Arabidopsis thaliana ND1 (NADH-ubiquinone oxidoreductase chain 1) [P92558]

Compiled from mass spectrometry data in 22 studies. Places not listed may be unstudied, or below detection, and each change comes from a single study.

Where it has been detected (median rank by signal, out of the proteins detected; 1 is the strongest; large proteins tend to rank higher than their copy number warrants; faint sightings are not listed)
root	no. 900 of 7100 (4 studies, 200 to 1700)
rosette	no. 1300 of 4600 (2 studies, 1000 to 1500)
seed	no. 1700 of 7800 (1 study)
shoot	no. 1500 of 5300 (2 studies, 420 to 2600)
seedling	no. 1700 of 3300 (5 studies, 1400 to 3400)
leaf	no. 1800 of 3000 (2 studies, 790 to 2800)
leaf epidermis (Arabidopsis thaliana with Fusarium graminearum)	no. 2400 of 3600 (1 study)
whole plant	no. 3100 of 4900 (3 studies, 2500 to 6700)

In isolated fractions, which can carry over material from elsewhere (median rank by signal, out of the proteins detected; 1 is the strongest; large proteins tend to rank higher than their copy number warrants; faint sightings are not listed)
root, plasma membrane	no. 370 of 4800 (1 study)
seed, polysomes	no. 1700 of 6400 (1 study)

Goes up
imbibed (48 h) vs after-ripened seeds, monosomal fraction, in seeds of Arabidopsis thaliana accession Cvi-0: 4.4-fold (n=3)

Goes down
lon1-1 mutant vs wild type Col-0, in 8-day-old dark-grown seedlings of Arabidopsis thaliana: 1.5-fold (n=3)
nitrogen starvation vs control with nitrogen, in Arabidopsis thaliana Col-0 plants: 2.6-fold (n=4)
nitrogen starvation vs control with nitrogen, in atg7 knockout, in Arabidopsis thaliana plants: 1.6-fold (n=4)

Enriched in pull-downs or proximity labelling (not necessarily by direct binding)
IMTACT affinity-purified vs crude mitochondrial fraction, flower buds, in mitochondria from flower buds of Arabidopsis thaliana expressing the IMTACT construct: 4.2-fold (n=4)
MTF BirA mitochondrial pull-down vs wild-type control pull-down, in streptavidin pull-downs of mitochondria from Arabidopsis thaliana root cell cultures: 2.2-fold (n=3)